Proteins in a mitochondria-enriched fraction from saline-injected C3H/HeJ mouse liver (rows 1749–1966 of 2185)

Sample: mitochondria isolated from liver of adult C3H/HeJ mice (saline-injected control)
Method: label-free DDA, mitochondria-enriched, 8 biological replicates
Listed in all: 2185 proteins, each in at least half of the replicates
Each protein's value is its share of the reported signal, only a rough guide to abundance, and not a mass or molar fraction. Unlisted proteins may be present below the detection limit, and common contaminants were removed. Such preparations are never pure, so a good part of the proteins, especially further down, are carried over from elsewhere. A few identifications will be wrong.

rank	gene	accession	description	abundance (ppm)
1749	Tfrc	Q62351	Transferrin receptor protein 1	4.4
1750	Pex13	Q9D0K1	Peroxisomal membrane protein PEX13	4.3
1751	Hmox2	O70252	Heme oxygenase 2	4.3
1752	Tmem175	Q9CXY1	Endosomal/lysosomal proton channel TMEM175	4.3
1753	Psma3	O70435	Proteasome subunit alpha type-3	4.3
1754	Galm	Q8K157	Galactose mutarotase	4.3
1755	Mtg1	Q8R2R6	Mitochondrial ribosome-associated GTPase 1	4.3
1756	Mtif2	Q91YJ5	Translation initiation factor IF-2, mitochondrial	4.3
1757	Eif4h	Q9WUK2	Eukaryotic translation initiation factor 4H	4.3
1758	Tmed5	Q9CXE7	Transmembrane emp24 domain-containing protein 5	4.2
1759	Rpusd3	Q14AI6	Mitochondrial mRNA pseudouridine synthase Rpusd3	4.2
1760	Slc22a7	Q91WU2	Solute carrier family 22 member 7	4.2
1761	Rsu1	Q01730	Ras suppressor protein 1	4.2
1762	Pofut1	Q91ZW2	GDP-fucose protein O-fucosyltransferase 1	4.2
1763	Eif4a2	P10630	Eukaryotic initiation factor 4A-II	4.1
1764	Proz	Q9CQW3	Vitamin K-dependent protein Z	4.1
1765	Slc22a1	O08966	Solute carrier family 22 member 1	4.1
1766	Itga5	P11688	Integrin alpha-5	4.1
1767	Lcat	P16301	Phosphatidylcholine-sterol acyltransferase	4.1
1768	Plod3	Q9R0E1	Multifunctional procollagen lysine hydroxylase and glycosyltransferase LH3	4.1
1769	Eif3d	O70194	Eukaryotic translation initiation factor 3 subunit D	4.1
1770	Pex11a	Q9Z211	Peroxisomal membrane protein 11A	4.1
1771	Hscb	Q8K3A0	Iron-sulfur cluster co-chaperone protein HscB	4.1
1772	Gnpat	P98192	Dihydroxyacetone phosphate acyltransferase	4
1773	Bckdk	O55028	Branched-chain alpha-ketoacid dehydrogenase kinase	4
1774	Cct7	P80313	T-complex protein 1 subunit eta	4
1775	Tor2a	Tor2a	Torsin-2A	4
1776	Cst3	P21460	Cystatin-C	4
1777	Mrps14	Q9CR88	Small ribosomal subunit protein uS14m	4
1778	Cyp2u1	Q9CX98	Cytochrome P450 2U1	4
1779	Slc30a9	Q5IRJ6	Proton-coupled zinc antiporter SLC30A9, mitochondrial	4
1780	Usp10	P52479	Ubiquitin carboxyl-terminal hydrolase 10	4
1781	Tm9sf2	P58021	Transmembrane 9 superfamily member 2	3.9
1782	Copg1	Q9QZE5	Coatomer subunit gamma-1	3.9
1783	Snx2	Q9CWK8	Sorting nexin-2	3.9
1784	Pla2g15	Q8VEB4	Lysosomal phospholipase A and acyltransferase	3.9
1785	Arl6ip5	Q8R5J9	PRA1 family protein 3	3.9
1786	Pdcd6ip	Q9WU78	Programmed cell death 6-interacting protein	3.9
1787	Bcs1l	Q9CZP5	Mitochondrial chaperone BCS1	3.9
1788	Coa5	Q99M07	Cytochrome c oxidase assembly factor 5	3.9
1789	Sptlc2	P97363	Serine palmitoyltransferase 2	3.8
1790	Pkm	P52480	Pyruvate kinase PKM	3.8
1791	Sun2	Q8BJS4	SUN domain-containing protein 2	3.8
1792	Sri	Q6P069	Sorcin	3.8
1793	Eif4b	Q8BGD9	Eukaryotic translation initiation factor 4B	3.7
1794	Serpinf1	P97298	Pigment epithelium-derived factor	3.7
1795	Exog	Q8C163	Nuclease EXOG, mitochondrial	3.7
1796	Myo18a	Q9JMH9	Unconventional myosin-XVIIIa	3.7
1797	Eif3i	Q9QZD9	Eukaryotic translation initiation factor 3 subunit I	3.7
1798	Acsl3	Q9CZW4	Fatty acid CoA ligase Acsl3	3.7
1799	Foxred1	Q3TQB2	FAD-dependent oxidoreductase domain-containing protein 1	3.7
1800	Hnrnpa2b1	O88569	Heterogeneous nuclear ribonucleoproteins A2/B1	3.7
1801	Hspa4	Q61316	Heat shock 70 kDa protein 4	3.6
1802	Manba	Q8K2I4	Beta-mannosidase	3.6
1803	Ddo	Q922Z0	D-aspartate oxidase	3.6
1804	Flad1	Q8R123	FAD synthase	3.6
1805	Hao2	Q9NYQ2	2-Hydroxyacid oxidase 2	3.6
1806	Tap2	P36371	Antigen peptide transporter 2	3.6
1807	Mrps24	Q9CQV5	Small ribosomal subunit protein uS3m	3.6
1808	Alas2	P08680	5-aminolevulinate synthase, erythroid-specific, mitochondrial	3.6
1809	Rab10	P61027	Ras-related protein Rab-10	3.6
1810	Pi4k2a	Q2TBE6	Phosphatidylinositol 4-kinase type 2-alpha	3.6
1811	Alyref	O08583	THO complex subunit 4	3.5
1812	Coro1a	O89053	Coronin-1A	3.5
1813	Nhsl3	A2A7S8	NHS-like protein 3	3.5
1814	Mrpl48	Q8JZS9	Large ribosomal subunit protein mL48	3.4
1815	Pdlim5	Q8CI51	PDZ and LIM domain protein 5	3.4
1816	Gamt	O35969	Guanidinoacetate N-methyltransferase	3.4
1817	Slc9a3r2	Slc9a3r2	Na(+)/H(+) exchange regulatory cofactor NHE-RF2	3.4
1818	Nars2	Q8BGV0	Asparaginyl-tRNA synthetase	3.3
1819	Trnt1	Q8K1J6	CCA tRNA nucleotidyltransferase 1, mitochondrial	3.3
1820	Lgals1	P16045	Galectin-1	3.3
1821	Hnrnph1	O35737	Heterogeneous nuclear ribonucleoprotein H	3.3
1822	Ldlr	P35951	Low-density lipoprotein receptor	3.3
1823	Cnbp	P53996	CCHC-type zinc finger nucleic acid binding protein	3.3
1824	Vps35	Q9EQH3	Vacuolar protein sorting-associated protein 35	3.3
1825	Galk1	Q9R0N0	Galactokinase	3.3
1826	TCAIM	Q66JZ4	T-cell activation inhibitor, mitochondrial	3.2
1827	Anxa11	P97384	Annexin A11	3.2
1828	Aup1	P70295	Lipid droplet-regulating VLDL assembly factor AUP1	3.2
1829	Itpr2	Q9Z329	Inositol 1,4,5-trisphosphate-gated calcium channel ITPR2	3.2
1830	Abca1	P41233	Phospholipid-transporting ATPase ABCA1	3.2
1831	Thrsp	Q62264	Thyroid hormone-inducible hepatic protein	3.2
1832	Ttyh2	Q3TH73	Protein tweety homolog 2	3.2
1833	Dars1	Q922B2	Aspartate--tRNA ligase, cytoplasmic	3.1
1834	Mboat7	Q8CHK3	Membrane-bound acylglycerophosphatidylinositol O-acyltransferase MBOAT7	3.1
1835	Slc20a2	Q80UP8	Sodium-dependent phosphate transporter 2	3.1
1836	Itsn1	Q9Z0R4	Intersectin-1	3.1
1837	Esyt1	Q3U7R1	Extended synaptotagmin-1	3.1
1838	Eprs1	Q8CGC7	Bifunctional glutamate/proline--tRNA ligase	3.1
1839	Golga5	Q9QYE6	Golgin subfamily A member 5	3.1
1840	Poglut3	G5E897	Protein O-glucosyltransferase 3	3
1841	Scamp3	O35609	Secretory carrier-associated membrane protein 3	3
1842	Nt5e	Q61503	5'-nucleotidase	3
1843	C4b	P01029	Complement C4-B	3
1844	Nipsnap2	O55126	Protein NipSnap homolog 2	3
1845	Txnrd1	Q9JMH6	Thioredoxin reductase 1, cytoplasmic	3
1846	Daam1	Q8BPM0	Disheveled-associated activator of morphogenesis 1	3
1847	Ndufaf5	A2APY7	Arginine-hydroxylase NDUFAF5, mitochondrial	3
1848	Arl8a	Q8VEH3	ADP-ribosylation factor-like protein 8A	3
1849	Grb2	Q60631	Growth factor receptor-bound protein 2	3
1850	Bcl2l13	P59017	Bcl-2-like protein 13	2.9
1851	Serpina6	Q06770	Corticosteroid-binding globulin	2.9
1852	Mtss1	Q8R1S4	Protein MTSS 1	2.9
1853	Smpd2	O70572	Sphingomyelin phosphodiesterase 2	2.9
1854	Eif4e	P63073	Eukaryotic translation initiation factor 4E	2.9
1855	Serpina3m	Q03734	Serine protease inhibitor A3M	2.9
1856	Rbm47	Q91WT8	RNA-binding protein 47	2.9
1857	Gsn	P13020	Gelsolin	2.9
1858	H1-3	P43277	Histone H1.3	2.9
1859	Enpp3	Q6DYE8	Ectonucleotide pyrophosphatase/phosphodiesterase family member 3	2.9
1860	Papss2	O88428	Bifunctional 3'-phosphoadenosine 5'-phosphosulfate synthase 2	2.8
1861	Qrsl1	Q9CZN8	Glutamyl-tRNA(Gln) amidotransferase subunit A, mitochondrial	2.8
1862	Efr3a	Q8BG67	Protein EFR3 homolog A	2.8
1863	Slc7a2	P18581	Cationic amino acid transporter 2	2.8
1864	Eif1	P48024	Eukaryotic translation initiation factor 1	2.8
1865	Phlda1	Q62392	Pleckstrin homology-like domain family A member 1	2.8
1866	Dnpep	Q9Z2W0	Aspartyl aminopeptidase	2.8
1867	Sorbs2	Q3UTJ2	Sorbin and SH3 domain-containing protein 2	2.8
1868	Crp	P14847	C-reactive protein	2.7
1869	Pxn	Q8VI36	Paxillin	2.7
1870	Aars1	Q8BGQ7	Alanine--tRNA ligase, cytoplasmic	2.7
1871	Rars2	Q3U186	Probable arginine--tRNA ligase, mitochondrial	2.7
1872	Ppp1r3b	Q8C767	Protein phosphatase 1 regulatory subunit 3B	2.7
1873	Ccdc134	Q8C7V8	Coiled-coil domain-containing protein 134	2.7
1874	Q9CYS6	Q9CYS6	Uncharacterized protein C2orf72 homolog	2.7
1875	Supv3l1	Q80YD1	ATP-dependent RNA helicase SUPV3L1, mitochondrial	2.7
1876	Mtnd4	P03911	NADH-ubiquinone oxidoreductase chain 4	2.6
1877	Hnrnpu	Q8VEK3	Heterogeneous nuclear ribonucleoprotein U	2.6
1878	Prcp	Q7TMR0	Lysosomal Pro-X carboxypeptidase	2.6
1879	Pip4p2	Q9CZX7	Type 2 phosphatidylinositol 4,5-bisphosphate 4-phosphatase	2.6
1880	Tmem43	Q9DBS1	Transmembrane protein 43	2.6
1881	Cyp4f3	Q99N16	Cytochrome P450 4F3	2.6
1882	Ggh	Q9Z0L8	Gamma-glutamyl hydrolase	2.6
1883	Eif2a	Q8BJW6	Eukaryotic translation initiation factor 2A	2.6
1884	Guf1	Q8C3X4	Translation factor Guf1, mitochondrial	2.6
1885	Ghdc	Q99J23	GH3 domain-containing protein	2.5
1886	Tm9sf1	Q9DBU0	Transmembrane 9 superfamily member 1	2.5
1887	Lpcat3	Q91V01	Lysophospholipid acyltransferase 5	2.5
1888	Tdo2	P48776	Tryptophan 2,3-dioxygenase	2.5
1889	Llgl2	Q3TJ91	LLGL scribble cell polarity complex component 2	2.5
1890	Dhrs13	Q5SS80	Dehydrogenase/reductase SDR family member 13	2.5
1891	Hspg2	Q05793	Basement membrane-specific heparan sulfate proteoglycan core protein	2.5
1892	Ndst1	Q3UHN9	Bifunctional heparan sulfate N-deacetylase/N-sulfotransferase 1	2.5
1893	Dhfr	P00375	Dihydrofolate reductase	2.5
1894	Eif2s3y	Q9Z0N2	Eukaryotic translation initiation factor 2 subunit 3, Y-linked	2.5
1895	Minpp1	Q9Z2L6	Multiple inositol polyphosphate phosphatase 1	2.5
1896	Clic1	Q9Z1Q5	Chloride intracellular channel protein 1	2.5
1897	Mios	Q8VE19	GATOR2 complex protein MIOS	2.5
1898	Gpaa1	Q9WTK3	GPI-anchor transamidase component GPAA1	2.4
1899	Mtfr1l	Q9CWE0	Mitochondrial fission regulator 1-like	2.4
1900	Pgam5	Q8BX10	Serine/threonine-protein phosphatase PGAM5, mitochondrial	2.4
1901	Cotl1	Q9CQI6	Coactosin-like protein	2.4
1902	H1-4	P43274	Histone H1.4	2.4
1903	Afm	O89020	Afamin	2.4
1904	Mtpap	Q9D0D3	Poly(A) RNA polymerase, mitochondrial	2.4
1905	Pex12	Q8VC48	Peroxisome assembly protein 12	2.4
1906	Hmgb1	P63158	High mobility group protein B1	2.3
1907	Galnt2	Q6PB93	Polypeptide N-acetylgalactosaminyltransferase 2	2.3
1908	Tor1aip1	Q921T2	Torsin-1A-interacting protein 1	2.3
1909	Arhgdia	Q99PT1	Rho GDP-dissociation inhibitor 1	2.3
1910	Ddrgk1	Q80WW9	DDRGK domain-containing protein 1	2.3
1911	Calcrl	Q9R1W5	Calcitonin gene-related peptide type 1 receptor	2.3
1912	Ltf	P08071	Lactotransferrin	2.3
1913	Q9CYS6-2	Q9CYS6	Uncharacterized protein C2orf72 homolog	2.3
1914	G6pdx	Q00612	Glucose-6-phosphate 1-dehydrogenase X	2.3
1915	F13b	Q07968	Coagulation factor XIII B chain	2.3
1916	Rab35	Q6PHN9	Ras-related protein Rab-35	2.2
1917	Sparc	P07214	SPARC	2.2
1918	Cyp39a1	Q9JKJ9	24-hydroxycholesterol 7-alpha-hydroxylase	2.2
1919	Ggt5	Q9Z2A9	Glutathione hydrolase 5 proenzyme	2.2
1920	Micu2	Q8CD10	Calcium uptake protein 2, mitochondrial	2.2
1921	Sec23a	Q01405	Protein transport protein Sec23A	2.1
1922	Retsat	Q64FW2	All-trans-retinol 13,14-reductase	2.1
1923	Sirt4	Q8R216	NAD-dependent protein lipoamidase sirtuin-4, mitochondrial	2.1
1924	Sil1	Q9EPK6	Nucleotide exchange factor SIL1	2.1
1925	Eloc	P83940	Elongin-C	2.1
1926	Tpmt	O55060	Thiopurine S-methyltransferase	2.1
1927	Pgls	Q9CQ60	6-phosphogluconolactonase	2.1
1928	C1ra	Q8CG16	Complement C1r-A subcomponent	2.1
1929	Ergic3	Q9CQE7	Endoplasmic reticulum-Golgi intermediate compartment protein 3	2.1
1930	Fcho2	Q3UQN2	F-BAR domain only protein 2	2.1
1931	Edem3	Q2HXL6	ER degradation-enhancing alpha-mannosidase-like protein 3	2
1932	Srp14	P16254	Signal recognition particle 14 kDa protein	2
1933	Dars2	Q8BIP0	Aspartate--tRNA ligase, mitochondrial	2
1934	Tamm41	Q3TUH1	Phosphatidate cytidylyltransferase, mitochondrial	2
1935	Gls	D3Z7P3	Glutaminase kidney isoform, mitochondrial	2
1936	Gorasp2	Q99JX3	Golgi reassembly-stacking protein 2	2
1937	Dtnb	O70585	Dystrobrevin beta	2
1938	Hnrnpab	Q99020	Heterogeneous nuclear ribonucleoprotein A/B	2
1939	Eefsec	Q9JHW4	Selenocysteine-specific elongation factor	2
1940	Cox11	Q6P8I6	Cytochrome c oxidase assembly protein COX11, mitochondrial	2
1941	Erc1	Q99MI1	ELKS/Rab6-interacting/CAST family member 1	1.9
1942	Lpl	P11152	Lipoprotein lipase	1.9
1943	Ube2g2	P60605	Ubiquitin-conjugating enzyme E2 G2	1.9
1944	Dsc2	P55292	Desmocollin-2	1.9
1945	Rpl31	P62900	Large ribosomal subunit protein eL31	1.9
1946	Cpn2	Q9DBB9	Carboxypeptidase N subunit 2	1.9
1947	Psmd2	Q8VDM4	26S proteasome non-ATPase regulatory subunit 2	1.9
1948	Itgb2	P11835	Integrin beta-2	1.9
1949	Acot9	Q9R0X4	Acyl-coenzyme A thioesterase 9, mitochondrial	1.9
1950	Abhd2	Q9QXM0	Monoacylglycerol lipase ABHD2	1.8
1951	Pgap1	Q3UUQ7	GPI inositol-deacylase	1.8
1952	Urad	Q283N4	2-oxo-4-hydroxy-4-carboxy-5-ureidoimidazoline decarboxylase	1.8
1953	Gars1	Q9CZD3	Glycine--tRNA ligase	1.8
1954	Ptprf	A2A8L5	Receptor-type tyrosine-protein phosphatase F	1.8
1955	Rcn2	Q8BP92	Reticulocalbin-2	1.8
1956	Dnajc5	P60904	DnaJ homolog subfamily C member 5	1.8
1957	Cyp2c55	Q9D816	Cytochrome P450 2C55	1.8
1958	Tmod3	Q9JHJ0	Tropomodulin-3	1.8
1959	Trabd	Q99JY4	TraB domain-containing protein	1.8
1960	Gosr2	O35166	Golgi SNAP receptor complex member 2	1.7
1961	Bak1	O08734	Bcl-2 homologous antagonist/killer	1.7
1962	Dhrs9	Q58NB6	Dehydrogenase/reductase SDR family member 9	1.7
1963	Scrib	Q80U72	Protein scribble homolog	1.7
1964	Sgpp1	Q9JI99	Sphingosine-1-phosphate phosphatase 1	1.7
1965	Kcp	Q3U492	Kielin/chordin-like protein	1.7
1966	Cpb2	Q9JHH6	Carboxypeptidase B2	1.7